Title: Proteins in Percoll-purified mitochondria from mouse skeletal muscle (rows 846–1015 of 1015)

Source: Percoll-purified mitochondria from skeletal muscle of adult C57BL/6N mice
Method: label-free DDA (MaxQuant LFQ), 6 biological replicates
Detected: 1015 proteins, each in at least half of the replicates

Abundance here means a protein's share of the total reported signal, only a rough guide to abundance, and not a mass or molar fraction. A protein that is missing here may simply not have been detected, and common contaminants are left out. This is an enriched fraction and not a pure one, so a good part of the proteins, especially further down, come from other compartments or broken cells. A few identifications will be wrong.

Rab5a; 11 ppm
Alkbh7; 11 ppm
TCAIM; 10 ppm
Lgals1; 10 ppm
Parl; 10 ppm
Alas1; 10 ppm
Lipt1; 10 ppm
Apoa1; 10 ppm
Pgm1; 10 ppm
Mrps11; 9.9 ppm
Mrps18c; 9.8 ppm
Pisd; 9.7 ppm
Rps2; 9.5 ppm
Cebpzos; 9.5 ppm
Tpm2; 9.5 ppm
Slc27a1; 9.5 ppm
Vim; 9.4 ppm
Lyrm9; 9.3 ppm
Mtg1; 9.2 ppm
Foxred1; 9.1 ppm
Pet117; 9.1 ppm
Hmgb1; 9 ppm
Nudt2; 9 ppm
Hint3; 8.9 ppm
Mtrf1l; 8.8 ppm
Antkmt; 8.7 ppm
Mtrfr; 8.6 ppm
Nsun4; 8.6 ppm
Ldb3; 8.5 ppm
Fundc1; 8.4 ppm
Apoa2; 8.4 ppm
Mrpl33; 8.4 ppm
Gnas; 8.3 ppm
Mrpl20; 8.3 ppm
Rpl24; 8.3 ppm
Mrps12; 8.2 ppm
Jph1; 8.2 ppm
Dhx30; 8.2 ppm
Scarb2; 8 ppm
Ncbp2as2; 8 ppm
Rps18; 7.9 ppm
Ppm1k; 7.8 ppm
Ugp2; 7.8 ppm
Adck5; 7.7 ppm
Tmem186; 7.6 ppm
Rcc1l; 7.6 ppm
Triap1; 7.5 ppm
Gpc1; 7.5 ppm
Elac2; 7.4 ppm
Coa6; 7.4 ppm
Smim20; 7.3 ppm
Slc25a32; 7.3 ppm
Rpl23a; 7 ppm
Fn3k; 7 ppm
Q9CRC3, UPF0235 protein C15orf40 homolog; 6.9 ppm
Jsrp1; 6.9 ppm
Rab35; 6.8 ppm
Pde12; 6.8 ppm
Rab9a; 6.7 ppm
Slc25a29; 6.7 ppm
Mto1; 6.7 ppm
Tmem109; 6.6 ppm
Tomm40l; 6.5 ppm
Chchd5; 6.5 ppm
Rps23; 6.5 ppm
Rhog; 6.5 ppm
Tfb1m; 6.4 ppm
Hspb1; 6.4 ppm
Rhot2; 6.4 ppm
Rps25; 6.4 ppm
Ndrg2; 6.3 ppm
Lsmem2; 6.3 ppm
Cavin4; 6.3 ppm
Dtymk; 6.2 ppm
Scn4b; 6.1 ppm
Mcl1; 6 ppm
Ckap4; 6 ppm
Noa1; 5.9 ppm
Smdt1; 5.9 ppm
Mrpl57; 5.8 ppm
Rab5c; 5.7 ppm
Dnpep; 5.6 ppm
Pex14; 5.5 ppm
Rpl22; 5.5 ppm
Sar1a; 5.3 ppm
Bcap31; 5.3 ppm
Ahnak; 5.3 ppm
Fryl; 5.1 ppm
Cdc42; 5.1 ppm
Tmem38a; 5.1 ppm
Sgcg; 5.1 ppm
Selenoo; 5 ppm
Sgcd; 4.9 ppm
Abhd10; 4.9 ppm
Mrm2; 4.8 ppm
Pdp2; 4.8 ppm
Lamp2; 4.8 ppm
Chchd2; 4.8 ppm
Pxmp2; 4.8 ppm
Cnbp; 4.7 ppm
Slc25a24; 4.7 ppm
Aimp1; 4.7 ppm
Ptcd2; 4.6 ppm
Mrpl42; 4.6 ppm
Slmap; 4.6 ppm
Tfb2m; 4.6 ppm
Rras2; 4.6 ppm
Mgme1; 4.5 ppm
Fhit; 4.5 ppm
H1-2; 4.5 ppm
Rpusd4; 4.5 ppm
Ddx28; 4.5 ppm
Acsl6; 4.5 ppm
Trak1; 4.4 ppm
Hspb6; 4.4 ppm
Rps3a; 4.4 ppm
Col12a1; 4.3 ppm
Scn4a; 4.2 ppm
Mrs2; 4.2 ppm
Pgs1; 4.1 ppm
Bgn; 4.1 ppm
Micu2; 4.1 ppm
Rpl36; 4 ppm
Cox11; 3.9 ppm
Ehd2; 3.9 ppm
Tatdn1; 3.9 ppm
Plin4; 3.7 ppm
Dnajc15; 3.7 ppm
Dusp23; 3.6 ppm
Dnajc4; 3.6 ppm
Immp2l; 3.5 ppm
Slc25a16; 3.5 ppm
Mrpl51; 3.4 ppm
Ubxn4; 3.4 ppm
Pdlim5; 3.3 ppm
Isoc2b; 3.3 ppm
Eral1; 3.3 ppm
Rpl27; 3.2 ppm
Hdhd3; 3.1 ppm
Aimp2; 3 ppm
Art1; 3 ppm
Ctsl; 3 ppm
Atl2; 3 ppm
Sdhaf3; 3 ppm
Slc44a2; 2.9 ppm
Dmac2; 2.8 ppm
Immp1l; 2.8 ppm
Ptcd1; 2.7 ppm
Gtpbp10; 2.7 ppm
Nars2; 2.6 ppm
Mtfmt; 2.6 ppm
Stard7; 2.6 ppm
Rab21; 2.5 ppm
Hras; 2.4 ppm
Gnb2; 2.4 ppm
Gaa; 2.2 ppm
Napa; 2.2 ppm
Phpt1; 2.1 ppm
Hddc2; 1.9 ppm
Ufsp2; 1.9 ppm
Fmod; 1.9 ppm
Coa5; 1.8 ppm
Scn1b; 1.8 ppm
Rtcb; 1.7 ppm
Polrmt; 1.6 ppm
Cav3; 1.5 ppm
Mettl17; 1.5 ppm
Napepld; 1.4 ppm
Smc4; 1.4 ppm
Aoc3/Aoc2; 1.3 ppm